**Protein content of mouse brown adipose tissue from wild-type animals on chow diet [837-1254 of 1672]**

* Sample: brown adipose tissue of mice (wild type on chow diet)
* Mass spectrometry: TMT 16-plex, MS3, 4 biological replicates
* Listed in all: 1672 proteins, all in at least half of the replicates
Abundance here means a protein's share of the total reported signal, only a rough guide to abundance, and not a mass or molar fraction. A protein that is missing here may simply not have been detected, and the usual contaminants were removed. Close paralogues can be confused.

| Gene name | Description | Share (ppm) |
| --- | --- | --- |
| Suox | Sulfite oxidase, mitochondrial | 92 |
| Canx | Calnexin | 92 |
| Rps27a | Ubiquitin-ribosomal protein eS31 fusion protein | 92 |
| Adipoq | Adiponectin | 92 |
| Fbn2 | Fibrillin-2 | 92 |
| Acot6 | Acyl-coenzyme A thioesterase 6 | 91 |
| Dhrs7 | Dehydrogenase/reductase SDR family member 7 | 91 |
| Rab7a | Ras-related protein Rab-7a | 91 |
| Col4a5 | Col4a5 protein | 90 |
| Timm10 | Mitochondrial import inner membrane translocase subunit Tim10 | 90 |
| Hspb1 | Heat shock protein beta-1 | 90 |
| Atp6v1b2 | V-type proton ATPase subunit B, brain isoform | 90 |
| Clic4 | Chloride intracellular channel protein 4 | 90 |
| Lmnb1 | Lamin-B1 | 90 |
| Pdia4 | Protein disulfide-isomerase A4 | 89 |
| Mtarc2 | Mitochondrial amidoxime reducing component 2 | 89 |
| Glrx5 | Glutaredoxin-related protein 5, mitochondrial | 89 |
| Atp4a | Potassium-transporting ATPase alpha chain 1 | 89 |
| Pitpna | Phosphatidylinositol transfer protein alpha isoform | 89 |
| Psmc1 | 26S proteasome regulatory subunit 4 | 89 |
| Psma5 | Proteasome subunit alpha type-5 | 88 |
| Vps35 | Vacuolar protein sorting-associated protein 35 | 87 |
| Cnpy2 | Protein canopy homolog 2 | 87 |
| Snd1 | Staphylococcal nuclease domain-containing protein 1 | 87 |
| Cbx3 | Chromobox protein homolog 3 | 87 |
| Gcsh | Glycine cleavage system H protein, mitochondrial | 87 |
| Rpn2 | Dolichyl-diphosphooligosaccharide--protein glycosyltransferase subunit 2 | 87 |
| Dnaja3 | DnaJ homolog subfamily A member 3, mitochondrial | 87 |
| Nap1l1 | Nucleosome assembly protein 1-like 1 | 86 |
| Pgls | 6-phosphogluconolactonase | 86 |
| Sacm1l | Phosphatidylinositol-3-phosphatase SAC1 | 86 |
| Hp1bp3 | Heterochromatin protein 1-binding protein 3 | 86 |
| Usp5 | Ubiquitin carboxyl-terminal hydrolase 5 | 85 |
| Sfxn1 | Sideroflexin-1 | 85 |
| Myl2 | Myosin regulatory light chain 2, ventricular/cardiac muscle isoform | 85 |
| Kpnb1 | Importin subunit beta-1 | 85 |
| Rps20 | Small ribosomal subunit protein uS10 | 85 |
| Abhd5 | 1-acylglycerol-3-phosphate O-acyltransferase ABHD5 | 84 |
| Cap1 | Adenylyl cyclase-associated protein 1 | 84 |
| Purb | Transcriptional regulator protein Pur-beta | 83 |
| Rac1 | Ras-related C3 botulinum toxin substrate 1 | 83 |
| Ran | GTP-binding nuclear protein Ran | 83 |
| Sgta | Small glutamine-rich tetratricopeptide repeat-containing protein alpha | 83 |
| Myo1b | Unconventional myosin-Ib | 83 |
| Blvra | Biliverdin reductase A | 82 |
| Ubc | Polyubiquitin-C | 82 |
| Hagh | Hydroxyacylglutathione hydrolase, mitochondrial | 82 |
| Cspg4 | Chondroitin sulfate proteoglycan 4 | 82 |
| Csde1 | Cold shock domain-containing protein E1 | 82 |
| Rpl21 | Large ribosomal subunit protein eL21 | 82 |
| Npm1 | Nucleophosmin | 82 |
| Atic | Bifunctional purine biosynthesis protein ATIC | 82 |
| Hsd17b8 | (3R)-3-hydroxyacyl-CoA dehydrogenase | 82 |
| Ptbp1 | Polypyrimidine tract-binding protein 1 | 82 |
| Hspa1l | Heat shock 70 kDa protein 1-like | 81 |
| Ppid | Peptidyl-prolyl cis-trans isomerase D | 81 |
| Cox6a1 | Cytochrome c oxidase subunit 6A1, mitochondrial | 81 |
| Sncg | Gamma-synuclein | 80 |
| Apoh | Beta-2-glycoprotein 1 | 80 |
| Tns1 | Tensin-1 | 79 |
| Flnb | Filamin-B | 79 |
| Fermt2 | Fermitin family homolog 2 | 79 |
| Hspa1b | Heat shock 70 kDa protein 1B | 79 |
| Ecsit | Evolutionarily conserved signaling intermediate in Toll pathway, mitochondrial | 78 |
| Rab10 | Ras-related protein Rab-10 | 78 |
| Hk1 | Hexokinase-1 | 77 |
| Tppp3 | Tubulin polymerization-promoting protein family member 3 | 77 |
| Gnai2 | Guanine nucleotide-binding protein G(i) subunit alpha-2 | 77 |
| Fah | Fumarylacetoacetase | 76 |
| Tardbp | TAR DNA-binding protein 43 | 76 |
| Rtcb | RNA-splicing ligase RtcB homolog | 76 |
| Pls3 | Plastin-3 | 76 |
| Abcd3 | ATP-binding cassette sub-family D member 3 | 76 |
| Set | Protein SET | 76 |
| Abhd11 | sn-1-specific diacylglycerol lipase ABHD11 | 75 |
| Krt7 | Keratin, type II cytoskeletal 7 | 74 |
| Mrpl11 | Large ribosomal subunit protein uL11m | 74 |
| Timm8b | Mitochondrial import inner membrane translocase subunit Tim8 B | 74 |
| Ndufaf3 | NADH dehydrogenase [ubiquinone] 1 alpha subcomplex assembly factor 3 | 74 |
| Rnh1 | Ribonuclease inhibitor | 73 |
| Slirp | SRA stem-loop-interacting RNA-binding protein, mitochondrial | 73 |
| Coro1b | Coronin-1B | 73 |
| Paics | Bifunctional phosphoribosylaminoimidazole carboxylase/phosphoribosylaminoimidazole succinocarboxamide synthetase | 73 |
| Rap1a | Ras-related protein Rap-1A | 73 |
| Lcp1 | Plastin-2 | 73 |
| Mpc2 | Mitochondrial pyruvate carrier 2 | 73 |
| Crmp1 | Dihydropyrimidinase-related protein 1 | 72 |
| Pa2g4 | Proliferation-associated protein 2G4 | 72 |
| Fhl4 | Four and a half LIM domains 4 | 72 |
| Casq1 | Calsequestrin-1 | 71 |
| Gcdh | Glutaryl-CoA dehydrogenase, mitochondrial | 70 |
| Npepl1 | Probable aminopeptidase NPEPL1 | 70 |
| Serpina3g | Serine protease inhibitor A3G | 70 |
| Gars1 | Glycine--tRNA ligase | 69 |
| Mmaa | Methylmalonic aciduria type A homolog, mitochondrial | 69 |
| Ap2m1 | AP-2 complex subunit mu | 69 |
| Tmed4 | Transmembrane emp24 domain-containing protein 4 | 69 |
| Psmc5 | 26S proteasome regulatory subunit 8 | 69 |
| Nadk2 | NAD kinase 2, mitochondrial | 69 |
| Etfrf1 | Electron transfer flavoprotein regulatory factor 1 | 68 |
| Anxa11 | Annexin A11 | 68 |
| Pdk4 | [Pyruvate dehydrogenase (acetyl-transferring)] kinase isozyme 4, mitochondrial | 68 |
| Arl8b | ADP-ribosylation factor-like protein 8B | 68 |
| Rps14 | Small ribosomal subunit protein uS11 | 68 |
| Acot9 | Acyl-coenzyme A thioesterase 9, mitochondrial | 67 |
| Hnrnpab | Heterogeneous nuclear ribonucleoprotein A/B | 67 |
| Rpl17 | Large ribosomal subunit protein uL22 | 67 |
| Q8VE95 | UPF0598 protein C8orf82 homolog | 67 |
| Rsu1 | Ras suppressor protein 1 | 67 |
| Eif3a | Eukaryotic translation initiation factor 3 subunit A | 66 |
| Serbp1 | SERPINE1 mRNA-binding protein 1 | 66 |
| Dpysl3 | Dihydropyrimidinase-related protein 3 | 66 |
| Ppp2r2a | Serine/threonine-protein phosphatase 2A 55 kDa regulatory subunit B alpha isoform | 65 |
| Psme2 | Proteasome activator complex subunit 2 | 65 |
| Psma4 | Proteasome subunit alpha type-4 | 65 |
| Dnaja1 | DnaJ homolog subfamily A member 1 | 65 |
| Tbrg4 | FAST kinase domain-containing protein 4 | 64 |
| Lpl | Lipoprotein lipase | 64 |
| Acot10 | Acyl-coenzyme A thioesterase 10, mitochondrial | 64 |
| Rpl22 | Large ribosomal subunit protein eL22 | 64 |
| Ndufb8 | NADH dehydrogenase [ubiquinone] 1 beta subcomplex subunit 8, mitochondrial | 63 |
| Gstm3 | Glutathione S-transferase Mu 3 | 63 |
| Gpt | Alanine aminotransferase 1 | 63 |
| Nutf2 | Nuclear transport factor 2 | 63 |
| Ap1b1 | AP-1 complex subunit beta-1 | 63 |
| Psmb7 | Proteasome subunit beta type-7 | 63 |
| Fahd2a | Oxaloacetate tautomerase Fahd2a, mitochondrial | 63 |
| Ctsb | Cathepsin B | 63 |
| Dhrs1 | Dehydrogenase/reductase SDR family member 1 | 62 |
| Htra2 | Serine protease HTRA2, mitochondrial | 62 |
| Uck1 | Uridine-cytidine kinase 1 | 62 |
| Comt | Catechol O-methyltransferase | 62 |
| Ndufa3 | NADH dehydrogenase [ubiquinone] 1 alpha subcomplex subunit 3 | 62 |
| Mtres1 | Mitochondrial transcription rescue factor 1 | 61 |
| Rps21 | Small ribosomal subunit protein eS21 | 61 |
| Psmc2 | 26S proteasome regulatory subunit 7 | 61 |
| Hrg | Histidine-rich glycoprotein | 60 |
| Mrpl39 | Large ribosomal subunit protein mL39 | 60 |
| Myl3 | Myosin light chain 3 | 60 |
| Septin9 | Septin-9 | 60 |
| Myoz1 | Myozenin-1 | 60 |
| Pitrm1 | Presequence protease, mitochondrial | 59 |
| Ppm1a | Protein phosphatase 1A | 59 |
| Itpa | Inosine triphosphate pyrophosphatase | 59 |
| Cp | Ceruloplasmin | 59 |
| Hnrnpm | Heterogeneous nuclear ribonucleoprotein M | 58 |
| Ssbp1 | Single-stranded DNA-binding protein, mitochondrial | 58 |
| Nid2 | Nidogen-2 | 58 |
| Igha | Immunoglobulin heavy constant alpha | 58 |
| Capn2 | Calpain-2 catalytic subunit | 58 |
| Plg | Plasminogen | 58 |
| Ap2b1 | AP-2 complex subunit beta | 58 |
| Bcl2l13 | Bcl-2-like protein 13 | 57 |
| Ppp2r2d | Serine/threonine-protein phosphatase 2A 55 kDa regulatory subunit B delta isoform | 57 |
| Cfh | Complement factor H | 57 |
| Samhd1 | Deoxynucleoside triphosphate triphosphohydrolase SAMHD1 | 57 |
| Echdc3 | Enoyl-CoA hydratase domain-containing protein 3, mitochondrial | 57 |
| Cluh | Clustered mitochondria protein homolog | 56 |
| Igkc | Immunoglobulin kappa constant | 56 |
| Col15a1 | Collagen alpha-1(XV) chain | 56 |
| Picalm | Phosphatidylinositol-binding clathrin assembly protein | 56 |
| Snrpd3 | Small nuclear ribonucleoprotein Sm D3 | 56 |
| Hyou1 | Hypoxia up-regulated protein 1 | 56 |
| S100a13 | Protein S100-A13 | 56 |
| Rps5 | Small ribosomal subunit protein uS7 | 56 |
| Isca2 | Iron-sulfur cluster assembly 2 homolog, mitochondrial | 55 |
| Myo15a | Unconventional myosin-XV | 55 |
| Cfhr4 | Complement factor H-related 4 | 55 |
| Gfm2 | Ribosome-releasing factor 2, mitochondrial | 54 |
| P03987 | Ig gamma-3 chain C region | 54 |
| Fus | RNA-binding protein FUS | 54 |
| Czib | CXXC motif containing zinc binding protein | 54 |
| Psmc4 | 26S proteasome regulatory subunit 6B | 53 |
| Nap1l4 | Nucleosome assembly protein 1-like 4 | 52 |
| Rab6a | Ras-related protein Rab-6A | 52 |
| Rmdn3 | Regulator of microtubule dynamics protein 3 | 52 |
| Psmb6 | Proteasome subunit beta type-6 | 52 |
| Serpinc1 | Antithrombin-III | 51 |
| Pnpt1 | Polyribonucleotide nucleotidyltransferase 1, mitochondrial | 51 |
| Mbp | Myelin basic protein | 50 |
| Eif4b | Eukaryotic translation initiation factor 4B | 50 |
| Gna11 | Guanine nucleotide-binding protein subunit alpha-11 | 50 |
| Acad11 | Acyl-CoA dehydrogenase family member 11 | 50 |
| Mrps26 | Small ribosomal subunit protein mS26 | 50 |
| Apoc3 | Apolipoprotein C-III | 50 |
| Sptbn4 | Spectrin beta chain | 50 |
| Mcee | Methylmalonyl-CoA epimerase, mitochondrial | 49 |
| Chchd6 | MICOS complex subunit Mic25 | 49 |
| Rab6b | Ras-related protein Rab-6B | 49 |
| Fxr1 | RNA-binding protein FXR1 | 49 |
| Strap | Serine-threonine kinase receptor-associated protein | 49 |
| Actr2 | Actin-related protein 2 | 49 |
| Stom | Stomatin | 49 |
| Gmpr | GMP reductase 1 | 49 |
| Mrps22 | Small ribosomal subunit protein mS22 | 49 |
| Khsrp | Far upstream element-binding protein 2 | 49 |
| Ilk | Scaffold protein ILK | 48 |
| Cmbl | Carboxymethylenebutenolidase homolog | 48 |
| Wars1 | Tryptophan--tRNA ligase, cytoplasmic | 48 |
| Serpinb6 | Serpin B6 | 48 |
| Dnajc11 | DnaJ homolog subfamily C member 11 | 48 |
| Tnni1 | Troponin I, slow skeletal muscle | 48 |
| Prx | Periaxin | 47 |
| Acox1 | Peroxisomal acyl-coenzyme A oxidase 1 | 47 |
| Rab5c | Ras-related protein Rab-5C | 47 |
| Rpl26 | Large ribosomal subunit protein uL24 | 47 |
| Pck2 | Phosphoenolpyruvate carboxykinase [GTP], mitochondrial | 47 |
| Sri | Sorcin | 46 |
| Tomm6 | Mitochondrial import receptor subunit TOM6 homolog | 46 |
| Rpl12 | Large ribosomal subunit protein uL11 | 46 |
| Gm5678 | Predicted gene 5678 | 46 |
| Mettl7a1 | Methyltransferase-like 7A1 | 46 |
| Afg1l | AFG1-like ATPase | 46 |
| Nedd8 | Ubiquitin-like protein NEDD8 | 46 |
| Rpl28 | Large ribosomal subunit protein eL28 | 45 |
| Prdx6b | Peroxiredoxin-6 | 45 |
| Pak2 | Serine/threonine-protein kinase PAK 2 | 44 |
| Sdr39u1 | Epimerase family protein SDR39U1 | 44 |
| Slc27a2 | Long-chain fatty acid transport protein 2 | 44 |
| Map2k2 | Dual specificity mitogen-activated protein kinase kinase 2 | 44 |
| C1qbp | Complement component 1 Q subcomponent-binding protein, mitochondrial | 44 |
| Fam136a | Protein FAM136A | 44 |
| Iah1 | Isoamyl acetate-hydrolyzing esterase 1 homolog | 43 |
| Usp14 | Ubiquitin carboxyl-terminal hydrolase 14 | 43 |
| Sgcd | Delta-sarcoglycan | 43 |
| Dctn1 | Dynactin subunit 1 | 43 |
| Nolc1 | Nucleolar and coiled-body phosphoprotein 1 | 43 |
| Hsph1 | Heat shock protein 105 kDa | 43 |
| Dst | Dystonin | 43 |
| Carhsp1 | Calcium-regulated heat stable protein 1 | 43 |
| Myl6b | Myosin light chain 6B | 42 |
| Gstm5 | Glutathione S-transferase Mu 5 | 42 |
| Itih4 | Inter alpha-trypsin inhibitor, heavy chain 4 | 42 |
| Lman1 | Protein ERGIC-53 | 42 |
| Slc2a4 | Solute carrier family 2, facilitated glucose transporter member 4 | 42 |
| Mlycd | Malonyl-CoA decarboxylase, mitochondrial | 42 |
| Slc27a1 | Long-chain fatty acid transport protein 1 | 42 |
| Vamp2 | Vesicle-associated membrane protein 2 | 42 |
| Tmed9 | Transmembrane emp24 domain-containing protein 9 | 42 |
| Pmpca | Mitochondrial-processing peptidase subunit alpha | 42 |
| Rab5a | Ras-related protein Rab-5A | 41 |
| Atpaf2 | ATP synthase mitochondrial F1 complex assembly factor 2 | 41 |
| Tpd52l2 | Tumor protein D54 | 41 |
| G3bp1 | Ras GTPase-activating protein-binding protein 1 | 41 |
| Lta4h | Leukotriene A-4 hydrolase | 41 |
| Ppp2cb | Serine/threonine-protein phosphatase 2A catalytic subunit beta isoform | 41 |
| Cndp2 | Cytosolic non-specific dipeptidase | 41 |
| Rps10 | Small ribosomal subunit protein eS10 | 40 |
| Tst | Thiosulfate sulfurtransferase | 40 |
| Adss1 | Adenylosuccinate synthetase isozyme 1 | 40 |
| Me3 | NADP-dependent malic enzyme, mitochondrial | 40 |
| Atp5me | ATP synthase F(0) complex subunit e, mitochondrial | 40 |
| Nsf | Vesicle-fusing ATPase | 40 |
| Slc25a19 | Mitochondrial thiamine pyrophosphate carrier | 40 |
| Impa1 | Inositol monophosphatase 1 | 40 |
| Parva | Alpha-parvin | 39 |
| Sod3 | Extracellular superoxide dismutase [Cu-Zn] | 39 |
| Abcb8 | Mitochondrial potassium channel ATP-binding subunit | 39 |
| Hspa4l | Heat shock 70 kDa protein 4L | 39 |
| Abcb7 | Iron-sulfur clusters transporter ABCB7, mitochondrial | 39 |
| Rpsa | Small ribosomal subunit protein uS2 | 39 |
| Rps15 | Small ribosomal subunit protein uS19 | 39 |
| Psma2 | Proteasome subunit alpha type-2 | 38 |
| Coro1c | Coronin-1C | 38 |
| Ptpn11 | Tyrosine-protein phosphatase non-receptor type 11 | 38 |
| Dpt | Dermatopontin | 38 |
| Capza1 | F-actin-capping protein subunit alpha-1 | 38 |
| Mrpl28 | Large ribosomal subunit protein bL28m | 37 |
| Clpx | ATP-dependent clpX-like chaperone, mitochondrial | 37 |
| Hdgf | Hepatoma-derived growth factor | 37 |
| Sh3glb2 | Endophilin-B2 | 37 |
| Clic5 | Chloride intracellular channel protein 5 | 36 |
| Obscn | Obscurin | 36 |
| Pgp | Glycerol-3-phosphate phosphatase | 36 |
| Pacsin2 | Protein kinase C and casein kinase substrate in neurons protein 2 | 36 |
| Srsf2 | Serine/arginine-rich splicing factor 2 | 36 |
| Pdk2 | [Pyruvate dehydrogenase (acetyl-transferring)] kinase isozyme 2, mitochondrial | 36 |
| RTRAF | RNA transcription, translation and transport factor protein | 36 |
| Coq10a | Coenzyme Q10A | 36 |
| Mrpl24 | Large ribosomal subunit protein uL24m | 36 |
| Edf1 | Endothelial differentiation-related factor 1 | 35 |
| Guk1 | Guanylate kinase | 35 |
| Fdxr | NADPH:adrenodoxin oxidoreductase, mitochondrial | 35 |
| Sh3glb1 | Endophilin-B1 | 35 |
| Psmb3 | Proteasome subunit beta type-3 | 35 |
| Mrpl58 | Large ribosomal subunit protein mL62 | 35 |
| Myo18a | Unconventional myosin-XVIIIa | 35 |
| Txnrd1 | Thioredoxin reductase 1, cytoplasmic | 35 |
| Cd151 | CD151 antigen | 34 |
| Chdh | Choline dehydrogenase, mitochondrial | 34 |
| Gadd45gip1 | Large ribosomal subunit protein mL64 | 34 |
| Alad | Delta-aminolevulinic acid dehydratase | 34 |
| Ptges2 | Prostaglandin E synthase 2 | 34 |
| Btf3l4 | Transcription factor BTF3 homolog 4 | 34 |
| Arcn1 | Coatomer subunit delta | 34 |
| Psmd13 | 26S proteasome non-ATPase regulatory subunit 13 | 34 |
| Nfu1 | NFU1 iron-sulfur cluster scaffold homolog, mitochondrial | 34 |
| Atp5mf | ATP synthase F(0) complex subunit f, mitochondrial | 33 |
| Atp5mg | ATP synthase F(0) complex subunit g, mitochondrial | 33 |
| Psmd11 | 26S proteasome non-ATPase regulatory subunit 11 | 33 |
| Ctnna1 | Catenin alpha-1 | 33 |
| Rbbp4 | Histone-binding protein RBBP4 | 33 |
| Hmbs | Porphobilinogen deaminase | 33 |
| Mrpl45 | Large ribosomal subunit protein mL45 | 33 |
| Maoa | Amine oxidase [flavin-containing] A | 33 |
| Phyh | Phytanoyl-CoA dioxygenase, peroxisomal | 33 |
| Mrps18b | Small ribosomal subunit protein mS40 | 32 |
| Coq7 | NADPH-dependent 3-demethoxyubiquinone 3-hydroxylase, mitochondrial | 32 |
| Eftud2 | 116 kDa U5 small nuclear ribonucleoprotein component | 32 |
| Afg3l1 | Mitochondrial inner membrane m-AAA protease component AFG3L1 | 32 |
| Pon2 | Serum paraoxonase/arylesterase 2 | 32 |
| Mrpl2 | Large ribosomal subunit protein uL2m | 32 |
| Ddb1 | DNA damage-binding protein 1 | 32 |
| Eif4h | Eukaryotic translation initiation factor 4H | 32 |
| Optn | Optineurin | 31 |
| Ap2a2 | AP-2 complex subunit alpha-2 | 31 |
| Col1a1 | Collagen alpha-1(I) chain | 31 |
| Ighg2b | Immunoglobulin heavy constant gamma 2B | 31 |
| Dysf | Dysferlin | 31 |
| Myh14 | Myosin-14 | 31 |
| Igbp1 | Immunoglobulin-binding protein 1 | 31 |
| Txn2 | Thioredoxin, mitochondrial | 30 |
| Hnrnpf | Heterogeneous nuclear ribonucleoprotein F | 30 |
| Cfi | Complement factor I | 30 |
| Rras | Ras-related protein R-Ras | 30 |
| Itih2 | Inter-alpha-trypsin inhibitor heavy chain H2 | 30 |
| Hars1 | Histidine--tRNA ligase, cytoplasmic | 30 |
| Atp5f1e | ATP synthase F(1) complex subunit epsilon, mitochondrial | 30 |
| Actr1a | Alpha-centractin | 30 |
| Hdlbp | Vigilin | 30 |
| Nucb1 | Nucleobindin-1 | 30 |
| Gk | Glycerol kinase | 30 |
| Gpx3 | Glutathione peroxidase 3 | 30 |
| Psmd4 | 26S proteasome non-ATPase regulatory subunit 4 | 30 |
| Ube2v1 | Ubiquitin-conjugating enzyme E2 variant 1 | 30 |
| Dpp3 | Dipeptidyl peptidase 3 | 30 |
| F13a1 | Coagulation factor XIII A chain | 30 |
| Tinagl1 | Tubulointerstitial nephritis antigen-like | 29 |
| Mars1 | Methionine--tRNA ligase, cytoplasmic | 29 |
| Lasp1 | LIM and SH3 domain protein 1 | 29 |
| Septin2 | Septin-2 | 29 |
| Ctsz | Cathepsin Z | 29 |
| Apeh | Acylamino-acid-releasing enzyme | 29 |
| Gstt2 | Glutathione S-transferase theta-2 | 29 |
| Phgdh | D-3-phosphoglycerate dehydrogenase | 29 |
| Cdc37 | Hsp90 co-chaperone Cdc37 | 29 |
| Dlg1 | Disks large homolog 1 | 29 |
| Rab2a | Ras-related protein Rab-2A | 29 |
| Ptcd3 | Small ribosomal subunit protein mS39 | 29 |
| Pex19 | Peroxisomal biogenesis factor 19 | 28 |
| Stim1 | Stromal interaction molecule 1 | 28 |
| Sars1 | Serine--tRNA ligase, cytoplasmic | 28 |
| Vtn | Vitronectin | 28 |
| Add3 | Gamma-adducin | 28 |
| Trim72 | Tripartite motif-containing protein 72 | 28 |
| Cfb | Complement factor B | 28 |
| Echdc2 | Enoyl-CoA hydratase domain-containing protein 2, mitochondrial | 28 |
| Gale | UDP-glucose 4-epimerase | 28 |
| Snx5 | Sorting nexin-5 | 28 |
| Psmd9 | 26S proteasome non-ATPase regulatory subunit 9 | 28 |
| Vamp3 | Vesicle-associated membrane protein 3 | 27 |
| Ube2l3 | Ubiquitin-conjugating enzyme E2 L3 | 27 |
| Impa2 | Inositol monophosphatase 2 | 27 |
| 4930544G11Rik | RIKEN cDNA 4930544G11 gene | 27 |
| Cdh5 | Cadherin-5 | 27 |
| Mrps30 | Large ribosomal subunit protein mL65 | 27 |
| Gnal | Guanine nucleotide-binding protein G(olf) subunit alpha | 27 |
| Timm9 | Mitochondrial import inner membrane translocase subunit Tim9 | 27 |
| Mrps11 | Small ribosomal subunit protein uS11m | 27 |
| Cbr3 | Carbonyl reductase [NADPH] 3 | 26 |
| Mrpl46 | Large ribosomal subunit protein mL46 | 26 |
| Apoc1 | Apolipoprotein C-I | 26 |
| Mtfr1l | Mitochondrial fission regulator 1-like | 26 |
| Gstm6 | Glutathione S-transferase Mu 6 | 26 |
| Dhodh | Dihydroorotate dehydrogenase (quinone), mitochondrial | 26 |
| Csad | Cysteine sulfinic acid decarboxylase | 25 |
| Flot2 | Flotillin-2 | 25 |
| Dusp3 | Dual specificity protein phosphatase 3 | 25 |
| Eif3d | Eukaryotic translation initiation factor 3 subunit D | 24 |
| Cul3 | Cullin-3 | 24 |
| Msra | Mitochondrial peptide methionine sulfoxide reductase | 24 |
| Pnp | Purine nucleoside phosphorylase | 24 |
| Ca4 | Carbonic anhydrase 4 | 24 |
| Rac2 | Ras-related C3 botulinum toxin substrate 2 | 24 |
| Ethe1 | Persulfide dioxygenase ETHE1, mitochondrial | 24 |
| Rexo2 | Oligoribonuclease, mitochondrial | 24 |
| Sec22b | Vesicle-trafficking protein SEC22b | 24 |
| Gimap4 | GTPase IMAP family member 4 | 24 |
| F2 | Prothrombin | 24 |
| Pcmt1 | Protein-L-isoaspartate(D-aspartate) O-methyltransferase | 24 |
| H6pd | GDH/6PGL endoplasmic bifunctional protein | 24 |
| Qki | KH domain-containing RNA-binding protein QKI | 23 |
| Itga1 | Integrin alpha-1 | 23 |
| Arpc2 | Actin-related protein 2/3 complex subunit 2 | 23 |
| Kif5b | Kinesin-1 heavy chain | 23 |
| Eif5 | Eukaryotic translation initiation factor 5 | 23 |
| Tpp2 | Tripeptidyl-peptidase 2 | 23 |
| Snap23 | Synaptosomal-associated protein 23 | 23 |
| Taco1 | Translational activator of cytochrome c oxidase 1 | 23 |
| Ganab | Neutral alpha-glucosidase AB | 23 |
| Psmd12 | 26S proteasome non-ATPase regulatory subunit 12 | 23 |
| P01756 | Ig heavy chain V region MOPC 104E | 23 |
| Rab21 | Ras-related protein Rab-21 | 22 |
| Mrps7 | Small ribosomal subunit protein uS7m | 22 |
| Synm | Synemin | 22 |
| Pcbd2 | Pterin-4-alpha-carbinolamine dehydratase 2 | 22 |
| Nudt13 | NAD(P)H pyrophosphatase NUDT13, mitochondrial | 22 |
| Mipep | Mitochondrial intermediate peptidase | 22 |
| Farsb | Phenylalanine--tRNA ligase beta subunit | 21 |
| Rala | Ras-related protein Ral-A | 21 |
| Capns1 | Calpain small subunit 1 | 21 |
| Ssr3 | Translocon-associated protein subunit gamma | 21 |
| Shmt1 | Serine hydroxymethyltransferase, cytosolic | 21 |
| Cops7a | COP9 signalosome complex subunit 7a | 21 |
| Skp1 | S-phase kinase-associated protein 1 | 21 |
| Cpn2 | Carboxypeptidase N subunit 2 | 21 |
| Fech | Ferrochelatase, mitochondrial | 21 |
| Gfm1 | Elongation factor G, mitochondrial | 21 |